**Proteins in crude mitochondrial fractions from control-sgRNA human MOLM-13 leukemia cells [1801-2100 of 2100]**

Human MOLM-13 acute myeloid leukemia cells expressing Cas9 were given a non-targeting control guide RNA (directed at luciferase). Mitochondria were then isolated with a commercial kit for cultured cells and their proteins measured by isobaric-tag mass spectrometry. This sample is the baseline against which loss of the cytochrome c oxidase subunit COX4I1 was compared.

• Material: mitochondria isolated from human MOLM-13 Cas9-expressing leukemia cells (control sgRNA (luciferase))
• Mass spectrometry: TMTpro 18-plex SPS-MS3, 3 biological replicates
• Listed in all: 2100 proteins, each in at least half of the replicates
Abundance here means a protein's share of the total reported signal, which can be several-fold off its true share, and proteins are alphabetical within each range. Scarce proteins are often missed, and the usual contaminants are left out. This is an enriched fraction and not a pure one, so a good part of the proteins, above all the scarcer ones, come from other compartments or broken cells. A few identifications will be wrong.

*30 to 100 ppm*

| Gene name | Protein name | Usual location |
| --- | --- | --- |
| ACOX1 | Peroxisomal acyl-coenzyme A oxidase 1 | peroxisome |
| ACP1 | Low molecular weight phosphotyrosine protein phosphatase | cytoplasm |
| ACTL6A | Actin-like protein 6A | nucleus |
| AGA | N(4)-(beta-N-acetylglucosaminyl)-L-asparaginase | lysosome |
| AHCYL1 | S-adenosylhomocysteine hydrolase-like protein 1 | endoplasmic reticulum and cytoplasm |
| AKR7A2 | Aflatoxin B1 aldehyde reductase member 2 | mitochondrion and Golgi |
| ALDH16A1 | Aldehyde dehydrogenase family 16 member A1 |  |
| ALYREF | THO complex subunit 4 | nucleus and cytoplasm |
| ANKRD44 | Serine/threonine-protein phosphatase 6 regulatory ankyrin repeat subunit B |  |
| AP1G1 | AP-1 complex subunit gamma-1 | Golgi and cytoplasmic vesicle |
| AP2A2 | AP-2 complex subunit alpha-2 | cell membrane and membrane |
| AP2M1 | AP-2 complex subunit mu | cell membrane and membrane |
| APOBR | Apolipoprotein B receptor | cell membrane |
| APOE | Apolipoprotein E | secreted and extracellular space |
| ARFGAP1 | ADP-ribosylation factor GTPase-activating protein 1 | cytoplasm and Golgi |
| ARL8A | ADP-ribosylation factor-like protein 8A | late endosome membrane and lysosome |
| ARPC5L | Actin-related protein 2/3 complex subunit 5-like protein | cytoplasm and cytoskeleton |
| ATAD3B | ATPase family AAA domain-containing protein 3B | mitochondrion |
| ATP11C | Phospholipid-transporting ATPase IG | cell membrane and endoplasmic reticulum |
| B3GALT6 | Beta-1,3-galactosyltransferase 6 | Golgi |
| BASP1 | Brain acid soluble protein 1 | cell membrane and cell projection |
| BCAS2 | Pre-mRNA-splicing factor SPF27 | nucleus and nucleolus |
| BCL2L13 | Bcl-2-like protein 13 | mitochondrion and nucleus |
| BID | BH3-interacting domain death agonist | cytoplasm and mitochondrion |
| BRD4 | Bromodomain-containing protein 4 | nucleus and chromosome |
| CAPRIN1 | Caprin-1 | cytoplasm and cytoplasmic ribonucleoprotein granule |
| CAPZA2 | F-actin-capping protein subunit alpha-2 |  |
| CCDC167 | Coiled-coil domain-containing protein 167 | membrane |
| CCDC93 | Coiled-coil domain-containing protein 93 | early endosome |
| CD109 | CD109 antigen | cell membrane |
| CD4 | T-cell surface glycoprotein CD4 | cell membrane |
| CD63 | CD63 antigen | cell membrane and lysosome |
| CDK6 | Cyclin-dependent kinase 6 | cytoplasm and nucleus |
| CHCHD4 | Mitochondrial intermembrane space import and assembly protein 40 | mitochondrion |
| CHD1L | Chromodomain-helicase-DNA-binding protein 1-like | nucleus and chromosome |
| CHMP6 | Charged multivesicular body protein 6 | endomembrane system and endosome membrane |
| CKS1B | Cyclin-dependent kinases regulatory subunit 1 |  |
| CLNS1A | Methylosome subunit pICln | cytoplasm and cytosol |
| COQ3 | Ubiquinone biosynthesis O-methyltransferase, mitochondrial | mitochondrion |
| COQ7 | NADPH-dependent 3-demethoxyubiquinone 3-hydroxylase, mitochondrial | mitochondrion and nucleus |
| COX17 | Cytochrome c oxidase copper chaperone | mitochondrion and cytoplasm |
| CPSF1 | Cleavage and polyadenylation specificity factor subunit 1 | nucleus and nucleoplasm |
| CRNKL1 | Crooked neck-like protein 1 | nucleus |
| CTBP2 | C-terminal-binding protein 2 | nucleus and synapse |
| CTSA | Lysosomal protective protein | lysosome |
| CWC22 | Pre-mRNA-splicing factor CWC22 homolog | nucleus |
| DAD1 | Dolichyl-diphosphooligosaccharide--protein glycosyltransferase subunit DAD1 | endoplasmic reticulum |
| DBT | Lipoamide acyltransferase component of branched-chain alpha-keto acid dehydrogenase complex, mitochondrial | mitochondrion |
| DDX54 | ATP-dependent RNA helicase DDX54 | nucleus and nucleolus |
| DHCR7 | 7-dehydrocholesterol reductase | endoplasmic reticulum |
| DNAJC10 | DnaJ homolog subfamily C member 10 | endoplasmic reticulum |
| DNPH1 | 5-hydroxymethyl-dUMP N-hydrolase | cytoplasm and nucleus |
| DRG1 | Developmentally-regulated GTP-binding protein 1 | nucleus and cytoplasm |
| EARS2 | Nondiscriminating glutamyl-tRNA synthetase EARS2, mitochondrial | mitochondrion |
| EBP | 3-beta-hydroxysteroid-Delta(8),Delta(7)-isomerase | endoplasmic reticulum and nucleus |
| EIF4H | Eukaryotic translation initiation factor 4H | cytoplasm and perinuclear region |
| EIPR1 | EARP and GARP complex-interacting protein 1 | Golgi |
| ELAC2 | Zinc phosphodiesterase ELAC protein 2 | mitochondrion and nucleus |
| ERBIN | Erbin | cell junction and hemidesmosome |
| ERLEC1 | Endoplasmic reticulum lectin 1 | endoplasmic reticulum |
| EVL | Ena/VASP-like protein | cytoplasm and cytoskeleton |
| EWSR1 | RNA-binding protein EWS | nucleus and cytoplasm |
| EXOC3 | Exocyst complex component 3 | cytoplasm and perinuclear region |
| FARSA | Phenylalanine--tRNA ligase alpha subunit | cytoplasm |
| FASTKD3 | FAST kinase domain-containing protein 3, mitochondrial | mitochondrion |
| FES | Tyrosine-protein kinase Fes/Fps | cytoplasm and cytosol |
| FLAD1 | FAD synthase | mitochondrion and cytoplasm |
| FLII | Protein flightless-1 homolog | nucleus and cytoplasm |
| FLOT1 | Flotillin-1 | cell membrane and endosome |
| FXR1 | RNA-binding protein FXR1 | cytoplasm and cytoplasmic ribonucleoprotein granule |
| GAR1 | H/ACA ribonucleoprotein complex subunit 1 | nucleus and nucleolus |
| GATB | Glutamyl-tRNA(Gln) amidotransferase subunit B, mitochondrial | mitochondrion |
| GGT2P | Inactive glutathione hydrolase 2 | cytoplasm and perinuclear region |
| GIGYF2 | GRB10-interacting GYF protein 2 |  |
| GLA | Alpha-galactosidase A | lysosome |
| GLB1 | Beta-galactosidase | lysosome and cytoplasm |
| GLT8D1 | Glycosyltransferase 8 domain-containing protein 1 | membrane |
| GRHPR | Glyoxylate reductase/hydroxypyruvate reductase |  |
| H1-3 | Histone H1.3 | nucleus and chromosome |
| HDGF | Hepatoma-derived growth factor | nucleus and cytoplasm |
| HK1 | Hexokinase-1 | mitochondrion and cytoplasm |
| HLA-H | Putative HLA class I histocompatibility antigen, alpha chain H | cell membrane |
| HNRNPH3 | Heterogeneous nuclear ribonucleoprotein H3 | nucleus |
| ILKAP | Integrin-linked kinase-associated serine/threonine phosphatase 2C | cytoplasm |
| IMPDH1 | Inosine-5'-monophosphate dehydrogenase 1 | cytoplasm and nucleus |
| IRAG2 | Inositol 1,4,5-triphosphate receptor associated 2 | cytoplasm and endoplasmic reticulum |
| IRF8 | Interferon regulatory factor 8 | nucleus and cytoplasm |
| ISCA2 | Iron-sulfur cluster assembly 2 homolog, mitochondrial | mitochondrion |
| ITPRIP | Inositol 1,4,5-trisphosphate receptor-interacting protein | cell membrane and nucleus |
| KDELR1 | ER lumen protein-retaining receptor 1 | Golgi and cytoplasmic vesicle |
| KPNA2 | Importin subunit alpha-1 | cytoplasm and nucleus |
| KPNA6 | Importin subunit alpha-7 |  |
| KRR1 | KRR1 small subunit processome component homolog | nucleus and nucleolus |
| LY75 | Lymphocyte antigen 75 | membrane |
| LYPLA2 | Acyl-protein thioesterase 2 | cytoplasm |
| MAD2L1 | Mitotic spindle assembly checkpoint protein MAD2A | nucleus and chromosome |
| MAP2K2 | Dual specificity mitogen-activated protein kinase kinase 2 | cytoplasm and membrane |
| MBNL1 | Muscleblind-like protein 1 | nucleus and cytoplasm |
| METAP2 | Methionine aminopeptidase 2 | cytoplasm |
| MGST2 | Microsomal glutathione S-transferase 2 | endoplasmic reticulum and microsome membrane |
| MICALL1 | MICAL-like protein 1 | recycling endosome membrane and late endosome membrane |
| MMUT | Methylmalonyl-CoA mutase, mitochondrial | mitochondrion and cytoplasm |
| MRC2 | C-type mannose receptor 2 | membrane |
| MRI1 | Methylthioribose-1-phosphate isomerase | nucleus and cytoplasm |
| MRPL53 | Large ribosomal subunit protein mL53 | mitochondrion |
| MRPS16 | Small ribosomal subunit protein bS16m | mitochondrion |
| MRRF | Ribosome-recycling factor, mitochondrial | mitochondrion |
| MSMO1 | Methylsterol monooxygenase 1 | endoplasmic reticulum |
| MT-ATP6 | ATP synthase F(0) complex subunit a | mitochondrion |
| MYO1B | Unconventional myosin-Ib |  |
| MYO1C | Unconventional myosin-Ic | cytoplasm and nucleus |
| MYO9B | Unconventional myosin-IXb | cytoplasm and cell cortex |
| MYOF | Myoferlin | cell membrane and nucleus |
| NACA | Nascent polypeptide-associated complex subunit alpha | cytoplasm and nucleus |
| NAE1 | NEDD8-activating enzyme E1 regulatory subunit | cell membrane |
| NAP1L1 | Nucleosome assembly protein 1-like 1 | nucleus and melanosome |
| NARS2 | Asparaginyl-tRNA synthetase | mitochondrion |
| NCSTN | Nicastrin | membrane and cytoplasmic vesicle membrane |
| NDUFA8 | NADH dehydrogenase [ubiquinone] 1 alpha subcomplex subunit 8 | mitochondrion |
| NDUFV3 | NADH dehydrogenase [ubiquinone] flavoprotein 3, mitochondrial | mitochondrion |
| NIP7 | 60S ribosome subunit biogenesis protein NIP7 homolog | nucleus and nucleolus |
| NOC4L | Nucleolar complex protein 4 homolog | nucleus and nucleolus |
| PAFAH1B1 | Platelet-activating factor acetylhydrolase IB subunit beta | cytoplasm and cytoskeleton |
| PDF | Peptide deformylase, mitochondrial | mitochondrion |
| PDHX | Pyruvate dehydrogenase protein X component, mitochondrial | mitochondrion |
| PDK1 | [Pyruvate dehydrogenase (acetyl-transferring)] kinase isozyme 1, mitochondrial | mitochondrion |
| PLAUR | Urokinase plasminogen activator surface receptor | cell membrane and cell projection |
| PLGRKT | Plasminogen receptor (KT) | cell membrane |
| POLB | DNA polymerase beta | nucleus and cytoplasm |
| POLG | DNA polymerase subunit gamma-1 | mitochondrion |
| POLR1C | DNA-directed RNA polymerases I and III subunit RPAC1 | nucleus and nucleolus |
| POLR2E | DNA-directed RNA polymerases I, II, and III subunit RPABC1 | nucleus and nucleolus |
| POLRMT | DNA-directed RNA polymerase, mitochondrial | mitochondrion |
| PPIH | Peptidyl-prolyl cis-trans isomerase H | nucleus and cytoplasm |
| PPIP5K2 | Inositol hexakisphosphate and diphosphoinositol-pentakisphosphate kinase 2 | cytoplasm and cytosol |
| PPP1R12A | Protein phosphatase 1 regulatory subunit 12A | cytoplasm and cytoskeleton |
| PPP1R9B | Neurabin-2 | cytoplasm and cytoskeleton |
| PPP3CB | Serine/threonine-protein phosphatase 2B catalytic subunit beta isoform | cytoplasm |
| PRKACB | cAMP-dependent protein kinase catalytic subunit beta | cytoplasm and cell membrane |
| PRPF6 | Pre-mRNA-processing factor 6 | nucleus and nucleoplasm |
| PRRC2A | Protein PRRC2A | cytoplasm and nucleus |
| PRSS57 | Serine protease 57 | cytoplasmic granule lumen and secreted |
| PRUNE2 | Protein prune homolog 2 | cytoplasm |
| PSMC4 | 26S proteasome regulatory subunit 6B | cytoplasm and nucleus |
| PSMD5 | 26S proteasome non-ATPase regulatory subunit 5 |  |
| PTGFRN | Prostaglandin F2 receptor negative regulator | endoplasmic reticulum and Golgi |
| PTK2B | Protein-tyrosine kinase 2-beta | cytoplasm and perinuclear region |
| PXK | PX domain-containing protein kinase-like protein | cytoplasm and cell membrane |
| QSOX2 | Sulfhydryl oxidase 2 | membrane and secreted |
| QTRT2 | Queuine tRNA-ribosyltransferase accessory subunit 2 | cytoplasm and mitochondrion |
| RAB11FIP1 | Rab11 family-interacting protein 1 | recycling endosome and cytoplasmic vesicle |
| RAB6B | Ras-related protein Rab-6B | Golgi and endoplasmic reticulum |
| RABEP2 | Rab GTPase-binding effector protein 2 | cytoplasm and early endosome |
| RBM8A | RNA-binding protein 8A | nucleus and cytoplasm |
| RDH14 | Retinol dehydrogenase 14 |  |
| RHEB | GTP-binding protein Rheb | endomembrane system and lysosome |
| RNF40 | E3 ubiquitin-protein ligase BRE1B | nucleus |
| RNPS1 | RNA-binding protein with serine-rich domain 1 | nucleus and cytoplasm |
| RPS21 | Small ribosomal subunit protein eS21 | cytoplasm and cytosol |
| RRP1B | Ribosomal RNA processing protein 1 homolog B | nucleus and nucleolus |
| RRP9 | U3 small nucleolar RNA-interacting protein 2 | nucleus and nucleolus |
| S100A11 | Protein S100-A11 | cytoplasm and nucleus |
| SAFB2 | Scaffold attachment factor B2 | cytoplasm and nucleus |
| SART3 | Spliceosome associated factor 3, U4/U6 recycling protein | nucleus and nucleoplasm |
| SCAMP2 | Secretory carrier-associated membrane protein 2 | Golgi and recycling endosome membrane |
| SDHD | Succinate dehydrogenase [ubiquinone] cytochrome b small subunit, mitochondrial | mitochondrion |
| SEC24C | Protein transport protein Sec24C | cytoplasmic vesicle and copii-coated vesicle membrane |
| SEC61G | Protein transport protein Sec61 subunit gamma | endoplasmic reticulum |
| SEPTIN11 | Septin-11 | cytoplasm and cytoskeleton |
| SEPTIN8 | Septin-8 | cytoplasm and cytoskeleton |
| SERPINB1 | Leukocyte elastase inhibitor | secreted and cytoplasm |
| SH3BP1 | SH3 domain-binding protein 1 | cell projection and cell junction |
| SKAP2 | Src kinase-associated phosphoprotein 2 | cytoplasm |
| SLC1A5 | Neutral amino acid transporter B(0) | cell membrane and melanosome |
| SLC25A1 | Tricarboxylate transport protein, mitochondrial | mitochondrion |
| SLC25A12 | Electrogenic aspartate/glutamate antiporter SLC25A12, mitochondrial | mitochondrion |
| SLC30A9 | Proton-coupled zinc antiporter SLC30A9, mitochondrial | mitochondrion and nucleus |
| SLC38A10 | Solute carrier family 38 member 10 | membrane |
| SLK | STE20-like serine/threonine-protein kinase | cytoplasm |
| SMARCA2 | SWI/SNF-related matrix-associated actin-dependent regulator of chromatin subfamily A member 2 | nucleus |
| SNRPA1 | U2 small nuclear ribonucleoprotein A' | nucleus |
| SNRPD1 | Small nuclear ribonucleoprotein Sm D1 | cytoplasm and cytosol |
| SNRPD3 | Small nuclear ribonucleoprotein Sm D3 | cytoplasm and cytosol |
| SNRPF | Small nuclear ribonucleoprotein F | cytoplasm and cytosol |
| SNX5 | Sorting nexin-5 | endosome and early endosome |
| SOAT1 | Sterol O-acyltransferase 1 | endoplasmic reticulum |
| SPECC1 | Cytospin-B | nucleus and membrane |
| SPG7 | Mitochondrial inner membrane m-AAA protease component paraplegin | mitochondrion |
| SRP54 | Signal recognition particle subunit SRP54 | nucleus and cytoplasm |
| STX11 | Syntaxin-11 | membrane and Golgi |
| STX5 | Syntaxin-5 | endoplasmic reticulum and Golgi |
| STX6 | Syntaxin-6 | Golgi and recycling endosome membrane |
| SUPT6H | Transcription elongation factor SPT6 | nucleus |
| SYVN1 | E3 ubiquitin-protein ligase synoviolin | endoplasmic reticulum |
| TBL2 | Transducin beta-like protein 2 |  |
| TCEA1 | Transcription elongation factor A protein 1 | nucleus |
| TGFBR1 | TGF-beta receptor type-1 | cell membrane and cell junction |
| THNSL1 | Threonine synthase-like 1 |  |
| TIMM10B | Mitochondrial import inner membrane translocase subunit Tim10 B | mitochondrion |
| TIMM13 | Mitochondrial import inner membrane translocase subunit Tim13 | mitochondrion |
| TIMM8B | Mitochondrial import inner membrane translocase subunit Tim8 B | mitochondrion |
| TMED1 | Transmembrane emp24 domain-containing protein 1 | cell membrane and endoplasmic reticulum |
| TMEM97 | Sigma intracellular receptor 2 | rough endoplasmic reticulum membrane and nucleus |
| TMOD3 | Tropomodulin-3 | cytoplasm and cytoskeleton |
| TOR1AIP2 | Torsin-1A-interacting protein 2 | endoplasmic reticulum and nucleus |
| TP53I11 | Tumor protein p53-inducible protein 11 | membrane |
| TRIM56 | E3 ubiquitin-protein ligase TRIM56 | cytoplasm |
| TRNT1 | CCA tRNA nucleotidyltransferase 1, mitochondrial | mitochondrion and cytoplasm |
| TUBGCP2 | Gamma-tubulin complex component 2 | cytoplasm and cytoskeleton |
| TWNK | Twinkle mtDNA helicase | mitochondrion |
| UBP1 | Upstream-binding protein 1 | nucleus |
| UBR4 | E3 ubiquitin-protein ligase UBR4 | cytoplasm and cytoskeleton |
| UCHL5 | Ubiquitin carboxyl-terminal hydrolase isozyme L5 | cytoplasm and nucleus |
| UNC45A | Protein unc-45 homolog A | cytoplasm and perinuclear region |
| USP39 | Ubiquitin carboxyl-terminal hydrolase 39 | nucleus |
| USP7 | Ubiquitin carboxyl-terminal hydrolase 7 | nucleus and cytoplasm |
| UTRN | Utrophin | postsynaptic cell membrane and cytoplasm |
| VAPB | Vesicle-associated membrane protein-associated protein B/C | endoplasmic reticulum |
| YWHAQ | 14-3-3 protein theta | cytoplasm |
| ZC3HAV1L | Zinc finger CCCH-type antiviral protein 1-like |  |

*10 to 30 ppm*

| Gene name | Description | Usual location |
| --- | --- | --- |
| ACTBL2 | Beta-actin-like protein 2 | cytoplasm and cytoskeleton |
| ALDOC | Fructose-bisphosphate aldolase C |  |
| ANP32A | Acidic leucine-rich nuclear phosphoprotein 32 family member A | nucleus and cytoplasm |
| ARFGAP2 | ADP-ribosylation factor GTPase-activating protein 2 | cytoplasm and Golgi |
| ARRB1 | Beta-arrestin-1 | cytoplasm and nucleus |
| ATP6V0A2 | V-type proton ATPase 116 kDa subunit a 2 | cell membrane and endosome membrane |
| ATP6V0C | V-type proton ATPase 16 kDa proteolipid subunit c | cytoplasmic vesicle and clathrin-coated vesicle membrane |
| ATP6V1G1 | V-type proton ATPase subunit G 1 | apical cell membrane |
| BCCIP | BRCA2 and CDKN1A-interacting protein | nucleus and cytoplasm |
| BDH1 | D-beta-hydroxybutyrate dehydrogenase, mitochondrial | mitochondrion |
| BOP1 | Ribosome biogenesis protein BOP1 | nucleus and nucleolus |
| CASP1 | Caspase-1 | cytoplasm and cell membrane |
| CD55 | Complement decay-accelerating factor | cell membrane and secreted |
| CFAP20 | Cilia- and flagella-associated protein 20 | nucleus and cytoplasm |
| CHURC1 | Protein Churchill |  |
| CLEC11A | C-type lectin domain family 11 member A | cytoplasm and secreted |
| COA6 | Cytochrome c oxidase assembly factor 6 homolog | mitochondrion |
| COASY | Bifunctional coenzyme A synthase | cytoplasm and mitochondrion |
| DDX50 | ATP-dependent RNA helicase DDX50 | nucleus and nucleolus |
| DHRS9 | Dehydrogenase/reductase SDR family member 9 | microsome membrane and endoplasmic reticulum |
| DMAC2L | ATP synthase subunit s, mitochondrial | mitochondrion |
| DNASE2 | Deoxyribonuclease-2-alpha | lysosome |
| DSTN | Destrin |  |
| EBNA1BP2 | Probable rRNA-processing protein EBP2 | nucleus and nucleolus |
| EIF3L | Eukaryotic translation initiation factor 3 subunit L | cytoplasm |
| EMC10 | ER membrane protein complex subunit 10 | endoplasmic reticulum and secreted |
| ENG | Endoglin | cell membrane |
| FASTKD5 | FAST kinase domain-containing protein 5, mitochondrial | mitochondrion |
| GAA | Lysosomal alpha-glucosidase | lysosome |
| GDI2 | Rab GDP dissociation inhibitor beta | cytoplasm and membrane |
| GMDS | GDP-mannose 4,6 dehydratase |  |
| GUSB | Beta-glucuronidase | lysosome |
| H1-10 | Histone H1.10 | nucleus and chromosome |
| H2BC13 | Histone H2B type 1-L | nucleus and chromosome |
| HDGFL2 | Hepatoma-derived growth factor-related protein 2 | nucleus and cytoplasm |
| HNRNPLL | Heterogeneous nuclear ribonucleoprotein L-like |  |
| HSD17B8 | (3R)-3-hydroxyacyl-CoA dehydrogenase | mitochondrion |
| HSDL1 | Inactive hydroxysteroid dehydrogenase-like protein 1 | mitochondrion |
| IL1RAP | Interleukin-1 receptor accessory protein | cell membrane and secreted |
| KLC1 | Kinesin light chain 1 | cell projection and growth cone |
| LILRB4 | Leukocyte immunoglobulin-like receptor subfamily B member 4 | cell membrane |
| LSM14A | Protein LSM14 homolog A | cytoplasm and p-body |
| LSS | Lanosterol synthase | endoplasmic reticulum |
| MCCC1 | Methylcrotonoyl-CoA carboxylase subunit alpha, mitochondrial | mitochondrion |
| MFSD10 | Major facilitator superfamily domain-containing protein 10 | nucleus and cell membrane |
| MKI67 | Proliferation marker protein Ki-67 | chromosome and nucleus |
| MRPS18B | Small ribosomal subunit protein mS40 | mitochondrion |
| MTA1 | Metastasis-associated protein MTA1 | nucleus and cytoplasm |
| MTFP1 | Mitochondrial fission process protein 1 | mitochondrion |
| NSDHL | Sterol-4-alpha-carboxylate 3-dehydrogenase, decarboxylating | endoplasmic reticulum and lipid droplet |
| P2RY8 | S-geranylgeranyl-glutathione receptor P2RY8 | cell membrane |
| PACSIN2 | Protein kinase C and casein kinase substrate in neurons protein 2 | cytoplasm and cytoskeleton |
| PAFAH1B2 | Platelet-activating factor acetylhydrolase IB subunit alpha2 | cytoplasm |
| PDCD6 | Programmed cell death protein 6 | endoplasmic reticulum and cytoplasmic vesicle |
| PLA2G4A | Cytosolic phospholipase A2 | cytoplasm and Golgi |
| POLR2B | DNA-directed RNA polymerase II subunit RPB2 | nucleus |
| PPP1CC | Serine/threonine-protein phosphatase PP1-gamma catalytic subunit | cytoplasm and nucleus |
| PRKAR2A | cAMP-dependent protein kinase type II-alpha regulatory subunit | cytoplasm and cell membrane |
| PSMA6 | Proteasome subunit alpha type-6 | cytoplasm and nucleus |
| RAB34 | Ras-related protein Rab-34 | cytoplasm and Golgi |
| RAB44 | Ras-related protein Rab-44 | cell membrane |
| RAF1 | RAF proto-oncogene serine/threonine-protein kinase | cytoplasm and cell membrane |
| RDX | Radixin | cell membrane and cytoplasm |
| RET | Proto-oncogene tyrosine-protein kinase receptor Ret | cell membrane and endosome membrane |
| RPL36AL | Ribosomal protein eL42-like | cytoplasm |
| RPS4Y1 | Small ribosomal subunit protein eS4, Y isoform 1 |  |
| SEC23A | Protein transport protein Sec23A | cytoplasmic vesicle and copii-coated vesicle membrane |
| SH3BGRL | Adapter SH3BGRL | cytoplasm and cytosol |
| SHTN1 | Shootin-1 | perikaryon and cell projection |
| SMARCC2 | SWI/SNF complex subunit SMARCC2 | nucleus |
| SNAP29 | Synaptosomal-associated protein 29 | cytoplasm and Golgi |
| SRSF2 | Serine/arginine-rich splicing factor 2 | nucleus and nucleoplasm |
| TAP1 | Antigen peptide transporter 1 | endoplasmic reticulum |
| TIMM23 | Mitochondrial import inner membrane translocase subunit Tim23 | mitochondrion |
| TRMT112 | Multifunctional methyltransferase subunit TRM112-like protein | nucleus and nucleoplasm |
| UBE2M | NEDD8-conjugating enzyme Ubc12 |  |
| USP11 | Ubiquitin carboxyl-terminal hydrolase 11 | nucleus and cytoplasm |
| USP47 | Ubiquitin carboxyl-terminal hydrolase 47 | cytoplasm |
| YES1 | Tyrosine-protein kinase Yes | cell membrane and cytoplasm |

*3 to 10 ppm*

| Gene | Description | Usual location |
| --- | --- | --- |
| TSR1 | Pre-rRNA-processing protein TSR1 homolog | nucleus and nucleolus |